# Salmo salar Stress-70 protein, mitochondrial (LOC106604950)

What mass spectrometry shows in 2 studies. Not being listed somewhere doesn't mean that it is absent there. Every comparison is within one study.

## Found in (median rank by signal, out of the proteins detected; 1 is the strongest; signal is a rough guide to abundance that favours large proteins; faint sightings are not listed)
* skin mucus; #550 of 860 (1 study)
* medulla oblongata; #1900 of 9100 (1 study)
* optic tectum; #2200 of 9400 (1 study)
* pituitary gland; #2800 of 9400 (1 study)
* cerebellum; #2900 of 9300 (1 study)
* telencephalon; #3000 of 9700 (1 study)